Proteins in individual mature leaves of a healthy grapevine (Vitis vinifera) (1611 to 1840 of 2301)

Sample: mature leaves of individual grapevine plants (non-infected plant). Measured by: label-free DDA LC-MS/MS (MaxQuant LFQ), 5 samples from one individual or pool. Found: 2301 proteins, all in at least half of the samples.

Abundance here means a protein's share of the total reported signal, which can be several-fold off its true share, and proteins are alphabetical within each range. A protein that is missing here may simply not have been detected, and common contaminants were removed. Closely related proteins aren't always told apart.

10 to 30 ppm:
Symbol	Name
CHI	Chalcone-flavonone isomerase family protein
cul1	Uncharacterized protein
CysP	Cysteine protease RD19A
F3H	Naringenin,2-oxoglutarate 3-dioxygenase
GATB	Glutamyl-tRNA(Gln) amidotransferase subunit B, chloroplastic/mitochondrial
gdhB	Glutamate dehydrogenase
GolS4	Hexosyltransferase
GSVIVT00023967001	Peroxidase 4
HT5	Hexose transporter
ifrl6	Isoflavone reductase-like protein 6
METK4	S-adenosylmethionine synthase 4
rpl16	Large ribosomal subunit protein uL16c
TIP1	Aquaporin
VITISV_005303	Protein plant cadmium resistance 2
VITISV_007511	HIT domain-containing protein
VITISV_008490	Reverse transcriptase domain-containing protein
VITISV_008657	Uncharacterized protein
VITISV_012544	Glycosyltransferase
VITISV_014339	Uncoupling protein
VITISV_014852	UBA domain-containing protein
VITISV_016685	Dienelactone hydrolase domain-containing protein
VITISV_017571	UDP-glycosyltransferases domain-containing protein
VITISV_018472	Secretory carrier-associated membrane protein
VITISV_019718	Fungal lipase-like domain-containing protein
VITISV_029782	Reverse transcriptase domain-containing protein
VITISV_031100	RRM domain-containing protein
VITISV_034305	AT-hook motif nuclear-localized protein
VITISV_034450	Asparagine synthetase [glutamine-hydrolyzing]
VITISV_035662	Enoyl reductase (ER) domain-containing protein
VITISV_037734	RRM domain-containing protein
VITISV_040452	SKP1-like protein
VITISV_042367	Peptide-methionine (R)-S-oxide reductase
VITISV_043237	Peptidase A1 domain-containing protein
VITISV_043788	Splicing factor 3B subunit 3
VITISV_043977	Cytochrome b561 and DOMON domain-containing protein
VIT_00s0220g00030	Sm protein F
VIT_00s0274g00090	NAD(P)H dehydrogenase (quinone)
VIT_00s0283g00030	Calnexin-like 1
VIT_00s1547g00010	Photosynthetic NDH subunit of subcomplex B 4, chloroplastic
VIT_01s0010g00920	Uncharacterized protein
VIT_01s0011g02740	phosphoenolpyruvate carboxylase
VIT_01s0011g03120	Metallo-beta-lactamase domain-containing protein
VIT_01s0011g05650	Fe2OG dioxygenase domain-containing protein
VIT_01s0011g06450	NADP-dependent oxidoreductase domain-containing protein
VIT_01s0026g01930	YdbS-like PH domain-containing protein
VIT_01s0127g00590	protein-disulfide reductase
VIT_01s0150g00280	Uncharacterized protein
VIT_01s0244g00170	Light-regulated protein
VIT_02s0025g00100	Beta-adaptin-like protein
VIT_02s0025g01180	Mitochondrial adenine nucleotide transporter ADNT1
VIT_02s0025g02150	Glutamine-dependent NAD(+) synthetase
VIT_02s0025g03210	Transmembrane protein 120-like
VIT_02s0025g04640	MINDY deubiquitinase domain-containing protein
VIT_03s0038g00010	DEAD-box ATP-dependent RNA helicase 21
VIT_03s0038g02230	Subtilisin-like protease SBT1.6
VIT_03s0038g02340	HECT-type E3 ubiquitin transferase
VIT_03s0038g02590	PCI domain-containing protein
VIT_03s0038g04080	Glutamate--tRNA ligase, chloroplastic/mitochondrial
VIT_03s0063g01360	DUF7798 domain-containing protein
VIT_03s0097g00510	Oligopeptide transporter 4
VIT_03s0097g00600	PB1 domain-containing protein
VIT_04s0008g02720	Uncharacterized protein
VIT_04s0008g05650	Vesicle-associated membrane protein 711
VIT_04s0008g05800	Tudor domain-containing protein
VIT_04s0008g06220	Small ribosomal subunit protein uS17 N-terminal domain-containing protein
VIT_04s0008g06320	Protein MEMO1
VIT_04s0023g00370	C3H1-type domain-containing protein
VIT_04s0023g00670	W2 domain-containing protein
VIT_04s0023g00780	Membrane-associated 30 kDa protein, chloroplastic
VIT_05s0020g02800	ATP-dependent (S)-NAD(P)H-hydrate dehydratase
VIT_05s0020g04630	RCK N-terminal domain-containing protein
VIT_05s0049g01790	Large ribosomal subunit protein uL14
VIT_05s0049g01840	Pre-mRNA-processing factor 19
VIT_05s0077g01210	dihydrolipoyl dehydrogenase
VIT_05s0094g01490	6,7-dimethyl-8-ribityllumazine synthase
VIT_06s0004g01360	Selenoprotein O
VIT_06s0004g01880	Bacterial surface antigen (D15) domain-containing protein
VIT_06s0004g02370	NAD-dependent epimerase/dehydratase domain-containing protein
VIT_06s0004g02660	Exosome complex component RRP41-like
VIT_06s0004g02770	Serine/threonine-protein phosphatase 6 regulatory subunit 3
VIT_06s0004g03140	Isovaleryl-CoA dehydrogenase, mitochondrial
VIT_06s0004g03540	Mitogen-activated protein kinase
VIT_06s0004g04280	ADF-H domain-containing protein
VIT_06s0004g05890	Neutral ceramidase
VIT_06s0004g05960	Maternal effect embryo arrest 59
VIT_06s0004g06920	CBM20 domain-containing protein
VIT_06s0004g08350	ABC transporter B family member 25, mitochondrial
VIT_06s0061g00790	Rieske domain-containing protein
VIT_07s0005g01100	Importin subunit alpha
VIT_07s0031g01230	Ribosomal protein eL8/eL30/eS12/Gadd45 domain-containing protein
VIT_07s0104g00370	Isoamylase 2, chloroplastic
VIT_07s0151g00460	Methylcrotonoyl-CoA carboxylase subunit alpha, mitochondrial
VIT_07s0151g00500	non-specific serine/threonine protein kinase
VIT_08s0007g00060	5-oxoprolinase
VIT_08s0007g02800	Lysosomal Pro-X carboxypeptidase
VIT_08s0007g07020	poly(A)-specific ribonuclease
VIT_08s0032g00840	Sucrose-phosphatase
VIT_08s0040g00270	TOG domain-containing protein
VIT_08s0040g00600	NAC-A/B domain-containing protein
VIT_08s0040g01470	Glycosyltransferase
VIT_08s0105g00440	SelT-like protein
VIT_09s0002g01760	RNA helicase
VIT_09s0002g01900	Aminopeptidase
VIT_09s0002g02100	RNA helicase
VIT_09s0002g02150	Histone-binding protein RBBP4-like N-terminal domain-containing protein
VIT_09s0002g05790	Serine-threonine kinase receptor-associated protein
VIT_09s0018g01180	Uncharacterized protein
VIT_09s0018g01890	Uncharacterized protein
VIT_09s0054g00720	Uncharacterized protein
VIT_10s0003g00010	S5 DRBM domain-containing protein
VIT_10s0116g00210	Plant UBX domain-containing protein 4
VIT_11s0016g00760	Ubiquinone biosynthesis protein
VIT_11s0016g01380	KH type-2 domain-containing protein
VIT_11s0016g01770	mitogen-activated protein kinase kinase
VIT_11s0016g02050	Nucleosome assembly protein 12
VIT_11s0016g02950	Profilin
VIT_11s0016g03010	glutamate carboxypeptidase II
VIT_11s0037g00740	Carboxypeptidase
VIT_11s0037g00800	Carboxypeptidase
VIT_11s0065g00940	CpSecY
VIT_11s0118g00670	Large ribosomal subunit protein eL14 domain-containing protein
VIT_12s0028g00410	PPM-type phosphatase domain-containing protein
VIT_12s0028g03490	Dihydroorotase, mitochondrial
VIT_12s0035g01150	Uncharacterized protein
VIT_13s0019g00040	Beta-hexosaminidase
VIT_13s0019g03680	Ureidoglycolate hydrolase
VIT_13s0064g00650	Protein TAB2-like, chloroplastic
VIT_13s0064g00850	Ribosomal protein eL8/eL30/eS12/Gadd45 domain-containing protein
VIT_13s0064g01350	Clustered mitochondria protein homolog
VIT_13s0067g00180	hydroxyacylglutathione hydrolase
VIT_13s0067g00210	Import inner membrane translocase subunit
VIT_14s0006g01020	RRM domain-containing protein
VIT_14s0030g01170	Uncharacterized protein
VIT_14s0030g01610	CMP/dCMP-type deaminase domain-containing protein
VIT_14s0066g00180	Ras-related protein RABB1b
VIT_14s0068g02160	30S ribosomal protein S21, chloroplastic
VIT_14s0081g00240	phosphoribosylaminoimidazole carboxylase
VIT_14s0081g00710	Rubisco accumulation factor 1.2, chloroplastic
VIT_14s0108g00440	Tubulin alpha chain
VIT_14s0128g00030	PsbP C-terminal domain-containing protein
VIT_14s0171g00280	Protein TPLATE
VIT_15s0021g01430	glycine--tRNA ligase
VIT_15s0021g02260	Plastid lipid-associated protein/fibrillin conserved domain-containing protein
VIT_15s0046g03390	RCK N-terminal domain-containing protein
VIT_15s0046g03700	RmlD-like substrate binding domain-containing protein
VIT_15s0048g00800	SEC7 domain-containing protein
VIT_15s0048g01750	Fasciclin-like arabinogalactan protein 10
VIT_15s0048g02190	Plastid lipid-associated protein/fibrillin conserved domain-containing protein
VIT_16s0039g00990	glutathione transferase
VIT_16s0039g02180	NADH dehydrogenase [ubiquinone] 1 alpha subcomplex subunit 12
VIT_16s0039g02220	Importin N-terminal domain-containing protein
VIT_16s0098g01230	Cytochrome b5 heme-binding domain-containing protein
VIT_17s0000g01690	argininosuccinate synthase
VIT_17s0000g01780	Mitochondrial pyruvate carrier
VIT_17s0000g02550	HMG-Y-related protein A
VIT_17s0000g04010	Actin-related protein 4
VIT_17s0000g04630	phenylalanine--tRNA ligase
VIT_18s0001g05810	Mitochondrial cytochrome c
VIT_18s0001g06250	Phospho-2-dehydro-3-deoxyheptonate aldolase
VIT_18s0001g06520	isoamylase
VIT_18s0001g09220	adenine phosphoribosyltransferase
VIT_18s0001g10580	Hexosyltransferase
VIT_18s0001g10590	Protein TIC 22, chloroplastic
VIT_18s0001g12640	CBS domain-containing protein
VIT_18s0001g13750	RCC1-like domain-containing protein
VIT_18s0001g13920	Methyltransferase type 11 domain-containing protein
VIT_18s0001g15710	Thioredoxin domain-containing protein
VIT_18s0041g00730	eRF1/Pelota-like N-terminal domain-containing protein
VIT_18s0072g00080	Sugar phosphate transporter domain-containing protein
VIT_18s0166g00180	Glycine-rich RNA-binding protein RZ1A
VIT_19s0014g03160	NADPH-protochlorophyllide oxidoreductase
VIT_19s0085g01130	THAP4-like heme-binding domain-containing protein
VIT_19s0085g01190	ABC transporter D family member 2, chloroplastic
VIT_19s0177g00220	Electron transfer flavoprotein subunit alpha

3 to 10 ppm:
Symbol	Protein
Oxc	2-hydroxyacyl-CoA lyase
rpl23-A	Large ribosomal subunit protein uL23cz/uL23cy
VITISV_015453	RuvB-like helicase
VITISV_025150	RRM domain-containing protein
VITISV_026358	Molybdopterin biosynthesis protein CNX1
VITISV_027789	Suppressor of forked domain-containing protein
VITISV_029913	Protein cofactor assembly of complex C subunit B CCB1, chloroplastic
VITISV_037152	Disease resistance RPP13-like protein 1
VIT_00s0357g00020	3-hydroxyacyl-[acyl-carrier-protein] dehydratase
VIT_00s0601g00030	ADP-ribosylation factor-like protein 8a
VIT_01s0137g00180	Very-long-chain 3-oxoacyl-CoA reductase 1
VIT_02s0012g01380	Uncharacterized protein
VIT_03s0038g02280	Senescence domain-containing protein
VIT_03s0038g04350	Uncharacterized protein
VIT_03s0088g00500	Aminoacyl-transfer RNA synthetases class-II family profile domain-containing protein
VIT_04s0008g07320	protein-serine/threonine phosphatase
VIT_04s0044g01480	3'(2'),5'-bisphosphate nucleotidase
VIT_05s0029g00020	60S ribosomal protein L13a-4
VIT_05s0077g01840	Ribosomal protein L19
VIT_05s0094g00930	HotDog ACOT-type domain-containing protein
VIT_06s0004g06520	HP domain-containing protein
VIT_06s0080g01230	DnaJ protein-like
VIT_07s0005g00250	Co-chaperone protein p23
VIT_07s0005g00730	Pectinesterase
VIT_07s0104g01250	Flavin-containing monooxygenase
VIT_08s0007g00460	RNB domain-containing protein
VIT_08s0007g05370	Strictosidine synthase conserved region domain-containing protein
VIT_08s0007g06230	Outer envelope pore protein 16-3, chloroplastic/mitochondrial
VIT_08s0032g00460	Aminotransferase-like plant mobile domain-containing protein
VIT_08s0056g01640	Aconitase/3-isopropylmalate dehydratase large subunit alpha/beta/alpha domain-containing protein
VIT_08s0058g00820	Uncharacterized protein
VIT_09s0054g01880	Ubiquitin-like domain-containing protein
VIT_10s0003g03130	60S ribosomal protein L18a
VIT_11s0016g00700	RRM domain-containing protein
VIT_11s0016g04270	AB hydrolase-1 domain-containing protein
VIT_12s0035g01080	Amine oxidase domain-containing protein
VIT_12s0035g01740	dynamin GTPase
VIT_12s0057g01020	FAS1 domain-containing protein
VIT_12s0142g00670	RNA helicase
VIT_13s0047g00170	RING-type domain-containing protein
VIT_13s0156g00320	C3H1-type domain-containing protein
VIT_14s0060g00360	Aminotransferase class V domain-containing protein
VIT_14s0066g00560	60S ribosomal protein L27a-3
VIT_14s0068g00850	Potassium transporter
VIT_14s0108g00940	Starch synthase, chloroplastic/amyloplastic
VIT_15s0048g02580	Pyruvate dehydrogenase E1 component subunit alpha
VIT_16s0050g00710	DUF7733 domain-containing protein
VIT_18s0001g00090	Uncharacterized protein
VIT_18s0001g00180	non-specific serine/threonine protein kinase
VIT_18s0001g01080	Thioredoxin-like fold domain-containing protein
VIT_18s0001g01620	ABC1 atypical kinase-like domain-containing protein
VIT_18s0001g05440	Methyltransferase type 11 domain-containing protein
VIT_18s0041g00390	Cysteine proteinase inhibitor
VIT_19s0015g00700	GOLD domain-containing protein
VIT_19s0085g01150	Isocitrate dehydrogenase
VIT_19s0090g00280	RRM domain-containing protein